## Glutaconic acid

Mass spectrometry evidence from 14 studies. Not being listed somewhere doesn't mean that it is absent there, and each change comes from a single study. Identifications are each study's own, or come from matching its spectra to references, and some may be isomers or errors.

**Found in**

  blood serum (Homo sapiens)	4 studies
  feces (Mus musculus)	2 studies
  blood plasma (Homo sapiens)	1 study
  feces (Homo sapiens)	1 study
  colorectal cancer cells (Homo sapiens)	1 study
  tumor-associated myeloid cells (Mus musculus)	1 study
  bone marrow-derived macrophages (Mus musculus)	1 study
  microglia (Mus musculus)	1 study
  feces (Mus musculus with Limosilactobacillus reuteri)	1 study
  CD8+ T cells (Mus musculus)	1 study

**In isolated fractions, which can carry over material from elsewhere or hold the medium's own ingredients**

  reactor water, culture medium (microbial community)	1 study

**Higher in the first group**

  high-cellulose purified diet with 8% inulin vs low-fiber purified diet, both with anti-PD-1, in feces of female C57BL/6J mice bearing subcutaneous tumors: 2.4× (n=6)

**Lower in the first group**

  low-fiber purified diet vs chow, both with anti-PD-1, in serum of female C57BL/6J mice bearing subcutaneous tumors: 1.7× (n=8)